## Escherichia coli dcd dCTP deaminase [P28248]

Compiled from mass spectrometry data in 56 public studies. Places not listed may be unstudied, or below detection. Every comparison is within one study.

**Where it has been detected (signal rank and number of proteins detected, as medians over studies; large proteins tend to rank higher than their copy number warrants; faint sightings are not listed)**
cultured cells (Escherichia coli with Escherichia phage hildybeyeler)	no. 630 of 2400 (1 study)
cultured cells (Escherichia coli with Piromyces finnis)	no. 670 of 1600 (1 study)
cultured cells	no. 780 of 1800 (48 studies, middle half 610 to 910)
cultured cells (Escherichia coli with Eggerthella lenta)	no. 800 of 1300 (1 study)
cultured cells (Escherichia coli with Escherichia virus T7)	no. 1300 of 2700 (1 study)
biofilm	no. 1300 of 2100 (2 studies, 980 to 1700)

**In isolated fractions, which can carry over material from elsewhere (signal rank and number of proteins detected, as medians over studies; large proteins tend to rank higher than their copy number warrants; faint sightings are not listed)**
cultured cells, soluble high molecular weight fraction	no. 380 of 1800 (1 study)

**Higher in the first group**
periplasmic hGH production (OmpA signal peptide) vs empty vector — Escherichia coli W3110 Δrha cells carrying a rhamnose-inducible expression vector, grown in LB — 1.9-fold (n=3)
early stationary phase vs exponential phase — OOPS interphase (protein-RNA adducts) from UV-cross-linked Escherichia coli K-12 DH5α cells grown in M9LB medium — 1.3-fold (n=3)
hfq deletion vs wild type — Escherichia coli K-12 MG1655 cells grown in Gutnick minimal medium and nitrogen-starved for 24 h — 1.3-fold (n=3)
tusA deletion vs wild type — Escherichia coli BW25113 cells grown anaerobically in LB with nitrate — 1.6-fold (n=3)
mnmA deletion vs wild type — Escherichia coli BW25113 cells grown anaerobically in LB with nitrate — 1.6-fold (n=3)

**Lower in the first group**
sdsR deletion vs wild type — Escherichia coli K-12 MG1655 cells grown in Gutnick minimal medium and nitrogen-starved for 24 h — 1.4-fold (n=3)
corramycin (0.125x MIC) vs DMSO — Escherichia coli ATCC 25922 cells grown in LB to early stationary phase — 1.5-fold (n=4)
glucose plus casamino acids vs glucose only, wild type — Escherichia coli BW25113 cells grown in M9 minimal medium — 1.5-fold (n=3)

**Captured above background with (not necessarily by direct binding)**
Ap3A photoaffinity probe with UV vs beads only — streptavidin pull-downs from wild-type Escherichia coli cell lysate — quantified only in Ap3A probe (n=3)
Ap3A photoaffinity probe vs control compound con-1 — streptavidin pull-downs from wild-type Escherichia coli cell lysate — quantified only in Ap3A probe (n=3)
Ap4A photoaffinity probe with UV vs beads only — streptavidin pull-downs from wild-type Escherichia coli cell lysate — quantified only in Ap4A probe (n=3)
Ap4A photoaffinity probe vs control compound con-1 — streptavidin pull-downs from wild-type Escherichia coli cell lysate — quantified only in Ap4A probe (n=3)

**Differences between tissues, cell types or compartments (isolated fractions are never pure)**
outer membrane vesicles vs parent whole bacteria — Escherichia coli cultured cells — 8-fold lower (n=3)